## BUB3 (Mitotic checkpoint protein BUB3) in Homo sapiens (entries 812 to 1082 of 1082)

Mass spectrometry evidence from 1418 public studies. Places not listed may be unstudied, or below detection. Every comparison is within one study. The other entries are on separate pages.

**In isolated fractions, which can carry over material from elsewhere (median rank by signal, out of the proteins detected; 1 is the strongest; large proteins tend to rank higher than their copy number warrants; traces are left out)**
• IMR-90 cells, soluble fraction: #460 of 7100 (1 study)
• K562 cells, NP-40-soluble fraction: #410 of 5400 (1 study)
• HEK293F cells, sucrose cushion pellet: #270 of 2000 (1 study)
• MDA-MB-231 cells, nucleus: #410 of 4600 (1 study)
• MIHA cells, extracellular vesicles: #260 of 1800 (1 study)
• U2OS cells, nucleus: #290 of 2300 (2 studies, 170 to 420)
• HEK293 cells, nucleoplasm: #370 of 3700 (2 studies, 150 to 600)
• primary NK cells, extracellular vesicles: #260 of 1700 (1 study)
• MDS-L cells, nucleus: #310 of 2400 (1 study)
• retina, extracellular vesicles: #230 of 1300 (1 study)
• kidney organoids, cellular fraction: #410 of 4100 (1 study)
• THP-1 cells, culture medium: #290 of 2000 (1 study)
• Jurkat cells, extracellular vesicles: #360 of 3100 (2 studies, 220 to 500)
• iPSC-derived cardiac fibroblast matrix, decellularized extracellular matrix: #500 of 5700 (1 study)
• HBEC34-KT cells, culture medium: #520 of 5000 (1 study)
• engineered vascular tissue, ECM-enriched extract (guanidine): #650 of 7800 (1 study)
• MCF7 cells, extracellular vesicles: #390 of 2600 (1 study)
• HEK293T cells, extracellular vesicles: #350 of 2100 (2 studies, 340 to 350)
• BLaER1 cells, chromatin: #550 of 4800 (1 study)
• LS1034 cells, culture medium: #600 of 5700 (1 study)
• HL-60 cells, nucleus: #320 of 1600 (2 studies, 270 to 360)
• fibroblasts, nucleus (Homo sapiens with Murine respirovirus): #650 of 6600 (1 study)
• LoVo cells, extracellular vesicles: #350 of 2000 (1 study)
• HEK293 cells, nucleus: #280 of 1200 (1 study)
• HCT116 cells, nucleus: #450 of 3100 (4 studies, 370 to 790)
• fibroblasts, nucleus: #660 of 6600 (1 study)
• SU-DHL-5 cells, chromatin: #480 of 3400 (1 study)
• HEK293F cells, cytoplasm: #620 of 5700 (1 study)
• Huh7 cells, nucleus: #540 of 4200 (1 study)
• NGP cells, plasma membrane: #610 of 5500 (1 study)
• LNCaP cells, extracellular vesicles: #520 of 3800 (1 study)
• brain microvascular endothelial cells, culture medium: #350 of 1700 (1 study)
• naive pluripotent stem cells, chromatin: #640 of 5600 (1 study)
• 1411H cells, culture medium: #280 of 990 (1 study)
• U2OS cells, microtubule-enriched residue: #500 of 2800 (1 study)
• HIPEC cells, extracellular vesicles (Homo sapiens with Human betaherpesvirus 5): #440 of 2300 (1 study)
• MIA PaCa-2 cells, membranes: #450 of 2300 (1 study)
• kidney organoids, extracellular matrix: #560 of 3500 (1 study)
• AC16 cells, extracellular vesicles: #420 of 2000 (1 study)
• SK-OV-3 cells, extracellular vesicles: #320 of 1200 (1 study)
• OE21 cells, culture medium: #340 of 1200 (1 study)
• HEK293 cells, polysome fractions 11-20: #470 of 2300 (1 study)
• HEK293 cells, soluble fraction: #660 of 4300 (1 study)
• pancreatic cancer cell lines, nucleus: #540 of 2800 (1 study)
• A549 cells, nucleus: #400 of 1500 (1 study)
• LAPC-4 cells, extracellular vesicles: #780 of 5600 (1 study)
• pancreatic cancer cell lines, culture medium: #680 of 4100 (1 study)
• colorectal cancer cell lines, culture medium: #680 of 4100 (1 study)
• HCT116 cells, mitochondria: #560 of 2700 (1 study)
• trophectoderm stem cells, nanovesicles: #490 of 2100 (1 study)
• WI-26 fibroblasts, culture medium: #480 of 2000 (1 study)
• SW480 cells, culture medium: #780 of 5100 (1 study)
• HCT116 cells, extracellular vesicles: #470 of 1800 (1 study)
• COLO 205 cells, extracellular vesicles: #510 of 2100 (1 study)
• PNT2 cells, membranes: #610 of 3000 (1 study)
• T128 cells, cell surface: #590 of 2800 (1 study)
• HUVEC, extracellular matrix deposit: #460 of 1700 (1 study)
• myeloma plasma cells, cell surface: #510 of 2000 (1 study)
• A549 cells, culture medium: #610 of 2900 (2 studies, 420 to 790)
• SW480 cells, extracellular vesicles: #510 of 2000 (1 study)
• rhabdomyosarcoma cells, membranes: #770 of 4500 (1 study)
• A549 cells, early endosomes (Homo sapiens with Influenza A virus): #990 of 7400 (1 study)
• HEK293 cells, Sarkosyl-soluble fraction: #660 of 3300 (1 study)
• engineered vascular tissue, soluble extract: #1000 of 8100 (1 study)
• HIPEC cells, extracellular vesicles: #550 of 2200 (1 study)
• MIA PaCa-2 cells, soluble fraction: #520 of 2000 (1 study)
• Expi293F cells, extracellular vesicles: #620 of 2900 (1 study)
• 16HBE14o- cells, microvesicles: #720 of 3800 (1 study)
• HCT116 cells, cytoplasm: #670 of 3200 (1 study)
• HEK293 cells, cytosol: #700 of 3500 (1 study)
• RPE1 cells, chromatin: #810 of 4600 (1 study)
• lung cancer cell lines, culture medium: #770 of 4100 (1 study)
• brain microvascular endothelial cells, extracellular vesicles: #560 of 2200 (2 studies, 370 to 760)
• SiHa cells, cytoplasm: #560 of 2200 (1 study)
• HEK293F cells, cytosol: #660 of 2900 (1 study)
• MDA-MB-231 cells, culture medium: #660 of 2800 (2 studies, 580 to 730)
• pancreatic cancer cell lines, cell surface: #740 of 3600 (1 study)
• HEK293T cells, FUS droplets: #610 of 2400 (1 study)
• Huh7 cells, cytoplasm: #960 of 5700 (1 study)
• SK-BR-3 cells, membranes: #630 of 2500 (1 study)
• virions (Zaire ebolavirus with Homo sapiens): #740 of 3300 (1 study)
• HCT116 cells, culture medium: #640 of 2400 (2 studies, 640 to 650)
• HEK293 cells, culture medium: #660 of 2500 (1 study)
• KG-1a cells, SMA-resistant membranes: #680 of 2700 (1 study)
• MOLM-13 cells, mitochondria: #620 of 2100 (1 study)
• AMO-1 cells, cell surface: #630 of 2200 (1 study)
• LoVo cells, culture medium: #630 of 2100 (1 study)
• C-33 A cells, cytoplasm: #660 of 2300 (1 study)
• KM12L4a cells, culture medium: #740 of 2700 (1 study)
• REH cells, cell surface: #680 of 2300 (1 study)
• BEAS-2B cells, cytoplasm: #890 of 3800 (1 study)
• KE-37 cells, centrosomes: #800 of 3000 (1 study)
• MIA PaCa-2 cells, culture medium: #740 of 2600 (2 studies, 720 to 760)
• induced pluripotent stem cells, mitochondria-enriched membranes: #850 of 3300 (1 study)
• cancer-associated fibroblasts, culture medium: #980 of 4100 (1 study)
• foreskin fibroblasts, cytoplasm: #1200 of 5900 (1 study)
• A549 cells, late endosomes (Homo sapiens with Influenza A virus): #1300 of 7200 (1 study)
• HEK293 cells, mitochondria: #1300 of 7000 (2 studies, 1100 to 1500)
• fetal cortex cerebroids, cellular CHAPS-soluble fraction: #810 of 2700 (1 study)
• ASC52telo cells, extracellular vesicles: #950 of 3700 (1 study)
• NCCIT cells, membranes: #960 of 3400 (1 study)
• colorectal cancer organoids, culture medium: #1000 of 3700 (1 study)
• U2OS cells, mitochondria-enriched membranes: #1100 of 3900 (1 study)
• MDA-MB-231 cells, cytosol: #1100 of 4200 (1 study)
• SH-SY5Y cells, plasma membrane: #1200 of 4600 (1 study)
• HCT116 cells, membranes: #1100 of 3800 (1 study)
• glioblastoma cells, mitochondria-associated membranes: #1500 of 7500 (1 study)
• U2OS cells, mitochondrial membranes: #1000 of 3600 (1 study)
• HEK293T cells, microsomes: #1300 of 5600 (1 study)
• neuroblastoma xenograft, plasma membrane: #1100 of 4300 (1 study)
• vascular smooth muscle cells, extracellular vesicles: #1100 of 3900 (1 study)
• cerebral cortex, microvessels: #1800 of 6100 (1 study)
• angular gyrus, sarkosyl-insoluble fraction: #2100 of 7500 (1 study)

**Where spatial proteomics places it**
• nucleus: U2OS cells, NCI-H1568 cells, NCI-H1975 cells, NCI-H2009 cells, NCI-H727 cells, MRC-5 cells, liver, SGBS adipocytes, SGBS preadipocytes, THP-1 cells

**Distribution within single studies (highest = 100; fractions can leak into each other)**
• embryoid bodies 100, induced pluripotent stem cells 99, foreskin fibroblasts 56
• REH cells cell surface 100, RS4;11 cells cell surface 58, EBV B lymphoblastoid cells cell surface 54, SUP-B15 cells cell surface 54, down to BEL-1 cells cell surface 31
• embryonic stem cells 100, 2102Ep cells 88, foreskin fibroblasts 41
• PNT2 cells membranes 100, SK-BR-3 cells membranes 89, Caco-2 cells membranes 22
• fractions of trophectoderm stem cells: nanovesicles 100, whole 81, extracellular vesicles 15
• stromal vascular fraction 100, white adipose tissue 41, adipocytes 22
• SW1990 cells 100, MIA PaCa-2 cells 69, Panc 10.05 cells 47, HPAC cells 25, down to AsPC-1 cells 21
• PH5CM-LTb1 cells 100, PH5CH-LTm cells 98, PH5CH cells 73, Hep3B cells 68, down to SNU-182 cells 40
• GIN8 cells 100, GIN28 cells 84, GIN31 cells 74, astrocytes 47
• PANC-1 cells 100, PANC-1 and stellate cell co-culture 88
• ES-2 cells 100, IGROV1 cells 87, OVSAHO cells 84, A2780 cells 82, down to KURAMOCHI cells 42
• gastric tumor tissue immune cells 100, gastric tumor tissue 74, gastric tumor stroma 49
• fractions of neural stem cells: nucleus 100, whole 45, cytosol 43
• fractions of HEK293T cells: whole 100, microsomes 73, REEP5-positive ER membrane vesicles 41
• fractions of HEK293T cells: whole 100, microsomes 78, SEC61b-positive ER membrane vesicles 34
• fractions of MDA-MB-231 cells: small extracellular vesicles 100, motile vesicles 25, blebbisomes 23, large extracellular vesicles 16

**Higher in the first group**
• colon tumour vs non-tumour mucosa [extracellular vesicles isolated from the interstitium of human colon tissue]: 2.1-fold (n=10)
• Httex1 72Q vs Httex1 16Q [urea-soluble insoluble fraction of human HEK293 cells transfected with huntingtin exon 1 constructs]: 1.6-fold (n=3)
• MG132 vs DMSO in complete medium [human HEK293T cells]: 1.9-fold (n=4)
• MG132 vs DMSO in cysteine-free medium [human HEK293T cells]: 3.1-fold (n=4)
• 15 h (M/early G1) vs 0 h after release from palbociclib arrest [human hTERT-RPE-1 cells synchronised with palbociclib]: 1.3-fold (n=2)
• iPSC 201B7 vs parental dermal fibroblasts [human induced pluripotent stem cells 201B7 vs human dermal fibroblasts HDF1388 in culture]: 2.3-fold (n=3)
• aneurysm tissue without thrombus vs control aorta [infrarenal abdominal aorta tissue from human adults]: 4-fold (n=5)
• JC polyomavirus infection (day 14) vs mock infection [small extracellular vesicles from the supernatant of human iPSC-derived astrocytes]: 2.6-fold (n=4)
• JC polyomavirus infection (day 21) vs mock infection [small extracellular vesicles from the supernatant of human iPSC-derived astrocytes]: 5.2-fold (n=4)
• JC polyomavirus infection (day 28) vs mock infection [small extracellular vesicles from the supernatant of human iPSC-derived astrocytes]: 8-fold (n=4)
• hepatocellular carcinoma tumor vs adjacent non-tumor tissue [liver tissue from patients with hepatocellular carcinoma]: 1.7-fold (n=124)
• severe alcohol-related hepatitis vs healthy liver [RIPA-soluble protein fraction of human liver tissue]: 1.5-fold (n=11)
• fibrotic uninvolved airways vs non-fibrotic control airways [airway cells laser-microdissected from human lung tissue sections]: 1.7-fold (n=6)
• fibrotic honeycomb airways vs non-fibrotic control airways [airway cells laser-microdissected from human lung tissue sections]: 1.7-fold (n=6)
• 10 nM crenolanib plus 50 nM HPI-1 vs DMSO control [extracellular vesicles secreted by human MOLM-14 acute myeloid leukemia cells]: 1.4-fold (n=3)
• pancreatoblastoma vs normal [formalin-fixed paraffin-embedded pancreas tissue from people]: 1.8-fold (n=9)
• semantic dementia vs non-demented controls [laser-microdissected grey matter of temporal cortex from human post-mortem brain]: 2-fold (n=22)
• early-onset Alzheimer's disease vs age-matched cognitively unimpaired younger controls [post-mortem middle temporal lobe grey matter from human donors]: 2-fold (n=11)

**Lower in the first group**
• 6 Gy irradiation (48 h) vs untreated, in PBRM1 knockout cells [human 1BR3-hTERT immortalized fibroblasts]: 1.5-fold (n=2)
• adipogenic differentiation (14 days) vs undifferentiated [human bone marrow-derived mesenchymal stromal cells expanded in culture]: 1.9-fold (n=5)
• TWS119 (7 µmol/L) vs DMSO [chronically stimulated human primary CD8+ T cells expanded in culture]: 1.8-fold (n=3)
• cortical organoids (IDMA medium) vs undifferentiated iPSCs [10-week cortical organoids differentiated from human induced pluripotent stem cells vs human induced pluripotent stem cells (UCLiOO017-A-1 line)]: 1.8-fold (n=3)
• cortical organoids (BrainPhys medium) vs undifferentiated iPSCs [10-week cortical organoids differentiated from human induced pluripotent stem cells vs human induced pluripotent stem cells (UCLiOO017-A-1 line)]: 3.3-fold (n=3)
• conversion into adipocyte-like cells vs non-converted fibroblasts [normal human dermal fibroblasts cultured in vitro]: 2.1-fold (n=6)
• day 12 of hepatogenic differentiation vs day 0 undifferentiated [human induced pluripotent stem cells undergoing hepatogenic differentiation]: 3-fold (n=4)
• day 12 of HC3X differentiation vs day 0 undifferentiated [human induced pluripotent stem cells undergoing hepatogenic differentiation]: 3.2-fold (n=4)
• day 20 of HC3X differentiation vs day 0 undifferentiated [human induced pluripotent stem cells undergoing hepatogenic differentiation]: 3.6-fold (n=4)
• 50 µM mitragynine (24 h) vs DMSO vehicle [human HT-29 colorectal adenocarcinoma cells]: 1.5-fold (n=5)
• ionizing radiation-induced senescence vs proliferating cells [human hTERT RPE-1 retinal pigment epithelial cells]: 2.8-fold (n=4)
• induced hepatocytes vs iPSCs, both control [induced hepatocytes differentiated from human iPSCs in culture vs human induced pluripotent stem cells]: 1.6-fold (n=5)
• Ngn2-induced neurons (18 days) vs hiPSCs [human hiPSC-derived Ngn2-induced neurons vs human hiPSCs]: 3.3-fold (n=2)
• day 2 vs day 0 of neuronal differentiation [H9 human embryonic stem cells differentiating into induced neurons by NGN2 induction]: 1.4-fold (n=2)
• day 4 vs day 0 of neuronal differentiation [H9 human embryonic stem cells differentiating into induced neurons by NGN2 induction]: 1.4-fold (n=2)
• day 8 vs day 0 of neuronal differentiation [H9 human embryonic stem cells differentiating into induced neurons by NGN2 induction]: 1.4-fold (n=2)
• day 10 vs day 0 of neuronal differentiation [H9 human embryonic stem cells differentiating into induced neurons by NGN2 induction]: 1.5-fold (n=2)
• day 12 vs day 0 of neuronal differentiation [H9 human embryonic stem cells differentiating into induced neurons by NGN2 induction]: 1.4-fold (n=2)
• 9 days of differentiation vs undifferentiated iPSCs [human iPSC-derived NGN2-induced glial-free excitatory neurons (igNeurons) differentiated from iPSCs]: 2.2-fold (n=3)
• day 40 neurons vs undifferentiated iPSCs [human iPSC-derived NGN2-induced glial-free excitatory neurons (igNeurons) differentiated from iPSCs]: 5.5-fold (n=3)
• day 7 of neuronal induction vs undifferentiated iPSCs [human iPSC-derived cells carrying doxycycline-inducible NGN2, cultured feeder-free]: 1.7-fold (n=3)
• day 14 of neuronal induction vs undifferentiated iPSCs [human iPSC-derived cells carrying doxycycline-inducible NGN2, cultured feeder-free]: 2-fold (n=3)
• pro-fibrotic conditions (no bFGF, higher seeding density) vs control (bFGF) [decellularized extracellular matrix deposited by iPSC-derived cardiac fibroblasts]: 1.7-fold (n=3)
• day 60 vs day 5 of maturation, wild type [human iPSC-derived cardiomyocytes]: 2.4-fold (n=3)
• day 60 vs day 5 of maturation, cTnC D65A mutant [human iPSC-derived cardiomyocytes]: 3.1-fold (n=3)
• day 17 of differentiation vs day 0 [human induced pluripotent stem cells differentiated into keratinocytes in culture]: 1.7-fold (n=5)
• day 21 of neuronal differentiation vs undifferentiated iPSCs [human KOLF2.1J iPSCs differentiated into neurons in culture]: 1.6-fold (n=5)
• day 28 of neuronal differentiation vs undifferentiated iPSCs [human KOLF2.1J iPSCs differentiated into neurons in culture]: 1.9-fold (n=5)
• day 5 vs day 3 of doxycycline-induced NGN3 differentiation [human NGN3-inducible iPSC-derived neurons (NGN3m line) differentiated in culture]: 1.5-fold (n=3)
• day 11 of differentiation vs day 0 iPSCs [human Ff-I01 iPSCs differentiated into hepatocyte-like cells in 2D culture]: 1.6-fold (n=3)
• day 13 of differentiation vs day 0 iPSCs [human Ff-I01 iPSCs differentiated into hepatocyte-like cells in 2D culture]: 2-fold (n=3)
• day 17 of differentiation vs day 0 iPSCs [human Ff-I01 iPSCs differentiated into hepatocyte-like cells in 2D culture]: 2.6-fold (n=2)
• day 21 of differentiation vs day 0 iPSCs [human Ff-I01 iPSCs differentiated into hepatocyte-like cells in 2D culture]: 2.8-fold (n=3)
• ATP6V1E1 knockdown vs non-targeting control [lysosomes isolated by Lyso-IP from human K562 CRISPRi cells (total lysosomal extract)]: 1.8-fold (n=3)
• differentiation day 3 (72 h) vs proliferating myoblasts (day -1) [immortalized human KM155C25 skeletal muscle satellite cells]: 1.3-fold (n=3)
• differentiation day 4 (96 h) vs proliferating myoblasts (day -1) [immortalized human KM155C25 skeletal muscle satellite cells]: 1.5-fold (n=3)
• day 15 of differentiation vs day 0, wild type [human LUHMES cells differentiated towards neurons in culture]: 1.6-fold (n=3)
• M1 macrophages vs monocytes [monocyte-derived myeloid cells from healthy human blood donors vs monocytes from healthy human blood donors]: 1.8-fold (n=3)
• palbociclib (7 days) vs DMSO, in serum-containing medium [human MDA-MB-231 breast cancer cells]: 2.5-fold (n=2)
• palbociclib (7 days) vs DMSO, serum-free medium for the last 24 h [human MDA-MB-231 breast cancer cells]: 1.8-fold (n=3)
• palbociclib (7 days) vs DMSO [serum-free culture medium of human MDA-MB-231 breast cancer cells]: 1.8-fold (n=3)
• day 59 duct-like organoids vs day 13 pancreatic progenitors [pancreatic cells differentiated in vitro from human embryonic stem cell line HUES8]: 1.4-fold (n=3)
• 5 uM brequinar (24 h) vs DMSO [human PaTu-8988T pancreatic cancer cells]: 1.3-fold (n=3)
• PC3 prostate cancer cells vs benign RWPE-1 cells, both in MEM [human PC3 prostate cancer cells vs human RWPE-1 benign prostate epithelial cells]: 1.7-fold (n=3)
• day 3 vs day 0 of neuronal induction, 2D culture [human ReNcell neural stem cells differentiated into neurons]: 1.4-fold (n=2)
• day 8 vs day 0 of neuronal induction, 2D culture [human ReNcell neural stem cells differentiated into neurons]: 1.6-fold (n=2)
• day 18 vs day 0 of neuronal induction, 2D culture [human ReNcell neural stem cells differentiated into neurons]: 1.8-fold (n=2)
• day 18 vs day 0 of neuronal induction, 3D culture [human ReNcell neural stem cells differentiated into neurons]: 1.5-fold (n=2)
• palbociclib 6 days vs 2 days [human RPE1 cells arrested in G1 with palbociclib]: 1.3-fold (n=3)
• retinoic acid in 10% FBS for 6 days vs undifferentiated [human SH-SY5Y neuroblastoma cells]: 1.6-fold (n=3)
• differentiation for 10 days vs undifferentiated, wild type [human SH-SY5Y neuroblastoma cells]: 1.7-fold (n=3)
• PMA-differentiated M0 macrophages vs undifferentiated THP-1 monocytes [PMA-differentiated human THP-1 macrophages vs human THP-1 cells]: 1.5-fold (n=3)
• aging vs control [human WI-38 fibroblast cells]: 2.1-fold

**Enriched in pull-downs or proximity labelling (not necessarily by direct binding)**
• p62 pull-down vs IgG control, untreated cells [anti-p62 immunoprecipitates from human A549 cells vs IgG control immunoprecipitates from human A549 cells]: 14-fold (n=4)
• TCL1A antibody pull-down vs IgG isotype control [immunoprecipitates from human chronic lymphocytic leukemia cells vs immunoprecipitates from human B-cell lysates]: 7.1-fold (n=3)
• GFP-ERCC1 pull-down vs GFP alone, untreated [anti-GFP pull-downs from human ERCC1-deficient cells expressing GFP constructs]: quantified only in ERCC1 WT (n=4)
• APEX-KCNK3 pull-down vs YFP or empty-vector control [streptavidin pull-downs of biotinylated proteins from human cells expressing APEX constructs]: quantified only in APEX-KCNK3 (n=3)
• 50 µM EdU vs no EdU [EdU-labelled chromatin pull-downs from human cultured cells]: quantified only in 50 µM EdU (n=3)
• Sid bait pull-down vs resin without bait, untreated cells [Sid-bait resin pull-downs from human cultured cells]: quantified only in untreated, Sid (n=3)
• Sid bait pull-down vs resin without bait, monensin-treated cells [Sid-bait resin pull-downs from human cultured cells]: quantified only in monensin, Sid (n=3)
• PHB2-BirA*-Flag pull-down vs BirA*-Flag alone [streptavidin pull-downs from human cultured cells expressing BirA*-Flag fusions]: 3.2-fold (n=3)
• BirA-ADAR1 p110 vs BirA-GFP, untreated [BioID proximity-labeling pull-downs from human Flp-In T-REx 293 cells]: quantified only in p110 untreated (n=3)
• BirA-ADAR1 p110 vs BirA-GFP, both interferon alpha 2a treated [BioID proximity-labeling pull-downs from human Flp-In T-REx 293 cells]: quantified only in p110 IFN (n=3)
• BirA-ADAR1 p110 EAA mutant vs BirA-GFP, untreated [BioID proximity-labeling pull-downs from human Flp-In T-REx 293 cells]: quantified only in p110 EAA untreated (n=3)
• BirA-ADAR1 p110 EAA mutant vs BirA-GFP, both interferon alpha 2a treated [BioID proximity-labeling pull-downs from human Flp-In T-REx 293 cells]: quantified only in p110 EAA IFN (n=3)
• BirA-ADAR1 p150 EAA mutant vs BirA-GFP, both interferon alpha 2a treated [BioID proximity-labeling pull-downs from human Flp-In T-REx 293 cells]: quantified only in p150 EAA IFN (n=3)
• RBM42-APEX2 pull-down vs parental control without APEX2, untreated [streptavidin pull-downs of biotinylated nuclear proteins from human HCT116 cells]: 12-fold (n=3)
• RBM42-APEX2 pull-down vs parental control without APEX2, both etoposide-treated [streptavidin pull-downs of biotinylated nuclear proteins from human HCT116 cells]: 13-fold (n=3)
• HUWE1 pull-down vs IgG control, parental cells [immunoprecipitates from parental human HCT116 cells]: quantified only in Parental HUWE1 IP (n=3)
• HUWE1 pull-down vs IgG control, HUWE1-WT cells [immunoprecipitates from human HCT116 cells with the wild-type HUWE1 cysteine re-introduced at the endogenous locus]: quantified only in WT HUWE1 IP (n=3)
• nsp1-BioID2 pull-down vs BioID2-HA control pull-down [streptavidin pull-downs of biotinylated proteins from human HEK293 cells expressing BioID2 fusions]: 3.8-fold (n=2)
• SH-SZT2 pull-down (starved) vs SH-GFP pull-down [anti-Strep pull-downs from human HEK293 Flp-In T-REx cells inducibly expressing SH-tagged bait]: 7.2-fold (n=6)
• HA-ALR pull-down vs mock pull-down [anti-HA immunoprecipitates from human HEK293 Flp-In T-REx cells lysed under native conditions]: quantified only in ALR-HA (n=4)
• MBP-TTC33 pull-down vs empty-vector control [pull-downs from human HEK293 cells]: quantified only in MBP-TTC33 (n=2)
• YAP1 antibody IP in parental cells vs YAP1 antibody IP in YAP1 knockout cells [endogenous immunopurifications from human HEK293A cells]: 2.4-fold (n=3)
• TwinStrep-AMPK alpha1 pull-down vs vector control pull-down [Strep affinity pull-downs from human HEK293T cells]: 4-fold (n=3)
• HA-NS1 (F103/M106, G184) pull-down vs untransfected control [anti-HA pull-downs from human HEK293T cells]: 16-fold (n=4)
• full-length HA-NS1 (PR8, S103/I106, G184) pull-down vs untransfected control [anti-HA pull-downs from human HEK293T cells]: 3.7-fold (n=4)
• AIFM1-HA pull-down vs mock [anti-HA pull-downs from human HEK293T AIFM1 knockout cells]: 2.8-fold (n=4)
• AKAP2 pull-down vs empty vector pull-down [Strep-Tactin pull-downs from human HEK293T cells]: 2.5-fold (n=3)
• NUDT5 Y74F-3xFlag pull-down vs untagged control pull-down [anti-FLAG pull-downs from human HEK293T cells]: 2.3-fold (n=3, technical repeats)
• probe BG135 pull-down vs control beads [streptavidin bead pull-downs from lysate of human INA-6 myeloma cells]: 4.9-fold (n=3)
• SOX11 antibody pull-down vs IgG control [anti-SOX11 or IgG co-immunoprecipitations from formaldehyde-crosslinked human JeKo-1 mantle cell lymphoma cells]: 2.7-fold (n=3)
• ERα pull-down vs IgG, both dTRIM24-treated [RIME pull-downs from human MCF-7 cells]: 2.1-fold (n=4)
• DDR1 pY484 phosphopeptide pull-down vs blocked beads [pull-downs from a mixed lysate of human Jurkat, MCF-7, MV4-11 and SK-N-BE2 cells]: 2.1-fold (n=14, technical repeats)
• V5-CT45 pull-down vs V5 alone [anti-V5 pull-downs from human OVCAR5 ovarian cancer cells]: 2.7-fold (n=3)
• probe PP-2 vs parent compound without probe [biotin-neutravidin enrichments of photo-crosslinked, clicked proteins from human SJSA-1 osteosarcoma cells]: quantified only in probe (n=4)
• poly(I:C) vs poly(C) [nucleic acid affinity pull-downs from lysates of human THP-1 cells]: 4.4-fold (n=4)
• CDK11 pull-down vs rabbit IgG, DMSO-treated cells [pull-downs from nuclear and chromatin lysates of human THP-1 cells]: 4.7-fold (n=3)
• CDK11 pull-down vs rabbit IgG, OTS964-treated cells [pull-downs from nuclear and chromatin lysates of human THP-1 cells]: quantified only in CDK11 OTS964 (n=3)
• TurboID-TAp53β pull-down vs TurboID alone [streptavidin pull-downs from human U2OS Flp-In T-REx cells expressing TurboID fusions, induced with tetracycline for 24 h]: 4.4-fold (n=3)
• TurboID-Δ40p53α pull-down vs TurboID alone [streptavidin pull-downs from human U2OS Flp-In T-REx cells expressing TurboID fusions, induced with tetracycline for 24 h]: 3.7-fold (n=3)

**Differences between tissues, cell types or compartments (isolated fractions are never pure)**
• embryonal carcinoma cells vs foreskin fibroblasts [Homo sapiens]: 2.3-fold higher (n=3)
• primary adipocytes vs stromal vascular fraction [Homo sapiens]: 4.3-fold lower (n=7)
• CAF secretome vs colorectal cancer cell secretome [Homo sapiens culture medium]: 1.3-fold lower (n=9)
• nucleus vs cytoplasm in mock-infected cells [Homo sapiens cultured cells]: 3.3-fold higher (n=4)
• supermeres vs extracellular vesicle pellet, 2D culture [conditioned medium of human DiFi colorectal cancer cells]: 2.8-fold lower (n=3)
• embryonic stem cells vs foreskin fibroblasts [Homo sapiens]: 2.3-fold higher (n=3)
• fibroblasts vs iPSCs [Homo sapiens]: 1.5-fold lower (n=3)
• foreskin fibroblasts vs H9 embryonic stem cells [Homo sapiens]: 1.7-fold lower (n=3)
• foreskin fibroblasts vs HS980 embryonic stem cells [Homo sapiens]: 1.3-fold lower (n=3)
• nuclear vs cytoplasmic fraction, mock-infected [Homo sapiens foreskin fibroblasts]: 2-fold lower (n=3)
• nuclear fraction vs cytoplasmic fraction [Homo sapiens HEK293F cells]: 3.6-fold higher (n=4)
• microsomes vs cell lysate [human HEK293T cells expressing cleavable epitope-tagged REEP5]: 1.4-fold lower (n=3)
• microsomes vs cell lysate [human HEK293T cells expressing cleavable epitope-tagged SEC61b]: 1.4-fold lower (n=3)
• HepG2 cells vs PH5CH hepatocytes [Homo sapiens]: 1.5-fold lower (n=3)
• neurites vs somata, wild-type ZNF804A [Homo sapiens iPSC-derived cortical neurons]: 2.1-fold lower (n=5)
• 100,000 g pellet vs 10,000 g pellet [extracellular vesicles from conditioned medium of human Jurkat cells]: 1.5-fold lower (n=3)
• KURAMOCHI vs OVSAHO cells [Homo sapiens]: 2-fold lower (n=6)
• KURAMOCHI vs NIHOVCAR3 cells [Homo sapiens]: 1.7-fold lower (n=6)
• KURAMOCHI vs CAOV3 cells [Homo sapiens]: 1.7-fold lower (n=6)
• CD44-negative GLAST-negative oligodendrocyte-like cells vs CD44-positive GLAST-positive astrocyte-like cells [sorted cells of the IDH1-mutant astrocytoma-derived line LGG275 after growth factor withdrawal]: 2.1-fold higher (n=3)
• low-density vs normal-density neutrophils, both from G-CSF-treated donors [Homo sapiens]: 1.8-fold higher (n=6)
• MoVes vs small EVs [extracellular vesicles from human MDA-MB-231 breast cancer cells]: 3.8-fold lower (n=3)
• nucleus vs whole cell input [human neural stem cells]: 2.2-fold higher (n=4)
• nucleus vs cytosol [human neural stem cells]: 2.3-fold higher (n=4)
• stroma vs tumor epithelium [Homo sapiens]: 1.8-fold lower (n=15)
• PC3 vs 22RV1 cells, both vehicle controls in full medium [Homo sapiens]: 2.4-fold higher (n=2)
• large extracellular vesicles vs cell lysate [human SW480 colorectal cancer cells]: 4.2-fold lower (n=3)
• small membrane-bound remnants vs cell lysate [human SW480 colorectal cancer cells]: 2.2-fold lower (n=3)
• small membrane-bound remnants vs cell lysate [human SW620 colorectal cancer cells]: 3.4-fold lower (n=3)
• extracellular vesicles vs whole cell lysate [Homo sapiens trophectoderm stem cells]: 4.7-fold lower (n=6)
• whole adipose tissue vs stromal vascular fraction [Homo sapiens]: 2.1-fold lower (n=7)